Title: PC 18:1_20:4;O2

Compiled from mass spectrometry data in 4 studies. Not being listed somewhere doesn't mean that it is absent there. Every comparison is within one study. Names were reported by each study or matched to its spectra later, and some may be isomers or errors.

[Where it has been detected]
MDA-MB-231 cells (Homo sapiens) — 1 study
liver (Mus musculus) — 1 study

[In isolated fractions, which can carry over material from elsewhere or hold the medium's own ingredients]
skeletal muscle, mitochondria (Mus musculus) — 1 study

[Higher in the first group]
human MDA-MB-231 breast cancer cells | 1 µM RSL3 vs DMSO, 4 h | 1.9x (n=3)
human MDA-MB-231 breast cancer cells | 10 µM RSL3 vs DMSO, 4 h | 2.5x (n=3)
human MDA-MB-231 breast cancer cells | 10 µM RSL3 vs DMSO, 6 h | 2.3x (n=3)
human MDA-MB-231 breast cancer cells | 1 µM RSL3 (2 h) vs DMSO | 1.6x (n=6)
human MDA-MB-231 breast cancer cells | 1 µM compound 1 (2 h) vs DMSO | 12x (n=3)
human MDA-MB-231 breast cancer cells | 3 µM compound 1 (2 h) vs DMSO | 13x (n=3)
human MDA-MB-231 breast cancer cells | 10 µM compound 1 (2 h) vs DMSO | 13x (n=3); this study has 3 more such comparisons

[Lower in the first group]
human MDA-MB-231 breast cancer cells | Zeb1 knockdown vs control shRNA, DMSO, 2 h | 12x (n=3)
human MDA-MB-231 breast cancer cells | Zeb1 knockdown vs control shRNA, 1 µM RSL3, 2 h | 16x (n=3)
human MDA-MB-231 breast cancer cells | RSL3 plus ferrostatin-1 vs RSL3 alone, 1 µM RSL3 for 2 h | 7.2x (n=3)